**TG 18:1_32:2**

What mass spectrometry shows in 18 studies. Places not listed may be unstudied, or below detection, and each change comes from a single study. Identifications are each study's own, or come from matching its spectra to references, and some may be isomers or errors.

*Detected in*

* blood plasma (Homo sapiens) — 4 studies
* liver (Mus musculus) — 2 studies
* blood serum (Bos taurus) — 1 study
* melanoma xenograft tumor (Homo sapiens with Mus musculus) — 1 study
* blood serum (Homo sapiens) — 1 study
* adipose stem cells (Homo sapiens) — 1 study
* umbilical cord blood plasma (Homo sapiens) — 1 study
* MCF-7 cells (Homo sapiens) — 1 study
* T-47D cells (Homo sapiens) — 1 study
* feces (Homo sapiens) — 1 study
* A549 cells (Homo sapiens) — 1 study
* bone marrow-derived macrophages (Mus musculus) — 1 study
* liver tumor (Mus musculus) — 1 study
* blood plasma (Mus musculus) — 1 study
* white adipose tissue (Myotis lucifugus) — 1 study
* liver (Rattus norvegicus) — 1 study

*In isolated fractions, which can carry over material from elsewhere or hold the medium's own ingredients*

* SH-SY5Y cells, endolysosomes (Homo sapiens) — 1 study

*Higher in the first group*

* plasma of mice bearing WM3000 human melanoma xenografts | long-chain triglyceride ketogenic diet vs control diet | 2.4× (n=12)
* plasma of mice bearing WM3000 human melanoma xenografts | LCT-MCT ketogenic diet vs control diet | 2.1× (n=12)
* plasma of mice bearing WM47 human melanoma xenografts | long-chain triglyceride ketogenic diet vs control diet | 3.1× (n=7)
* bone marrow-derived macrophages from male C57BL/6J mice | acetylated LDL preload vs untreated | 23× (n=4)
* bone marrow-derived macrophages from male C57BL/6J mice | TLR2 ligand (48 h) vs untreated | 3.9× (n=4)
* bone marrow-derived macrophages from male C57BL/6J mice | TLR3 ligand (48 h) vs untreated | 18× (n=4)
* bone marrow-derived macrophages from male C57BL/6J mice | TLR4 ligand (48 h) vs untreated | 49× (n=4); this study has 7 more such comparisons
* bone marrow-derived macrophages differentiated in culture from C57BL/6J mice | TLR2 ligand (24 h) vs untreated | 2.1× (n=4)
* bone marrow-derived macrophages differentiated in culture from C57BL/6J mice | TLR7 ligand (24 h) vs untreated | 2× (n=4)
* bone marrow-derived macrophages differentiated in culture from C57BL/6J mice | TLR9 ligand (24 h) vs untreated | 2.4× (n=4)
* bone marrow-derived macrophages differentiated in culture from C57BL/6J mice | TLR2 ligand (48 h) vs untreated | 4.8× (n=4); this study has 4 more such comparisons
* bone marrow-derived macrophages from C57BL/6J mice | TLR2 ligand (48 h) vs untreated | 4.8× (n=4)
* bone marrow-derived macrophages from C57BL/6J mice | TLR3 ligand (48 h) vs untreated | 21× (n=4)
* bone marrow-derived macrophages from C57BL/6J mice | TLR4 ligand (48 h) vs untreated | 12× (n=4)
* bone marrow-derived macrophages from C57BL/6J mice | TLR7 ligand (48 h) vs untreated | 19× (n=4); this study has 2 more such comparisons
* bone marrow-derived macrophages from C57BL/6J mice, wild-type | interferon-gamma vs untreated | 2.8× (n=4)
* bone marrow-derived macrophages from C57BL/6J mice, wild-type | TLR3 ligand vs untreated | 5.8× (n=4)
* bone marrow-derived macrophages from C57BL/6J mice, wild-type | TLR4 ligand vs untreated | 4.2× (n=4)
* bone marrow-derived macrophages from C57BL/6J mice, wild-type | TLR4 ligand plus interferon-gamma vs untreated | 15× (n=4); this study has 3 more such comparisons
* liver of adult male C57BL/6N mice | high fat diet vs control diet, both PBS injected | 4.4× (n=4)
* liver of adult male mice | chronic 10% CCl4 vs olive oil control | 1.8× (n=6)

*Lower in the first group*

* human T-47D breast cancer cells | giredestrant (1 nM, 7 days) vs DMSO | 1.7× (n=4)
* human T-47D breast cancer cells | giredestrant plus palbociclib (7 days) vs DMSO | 3.1× (n=4)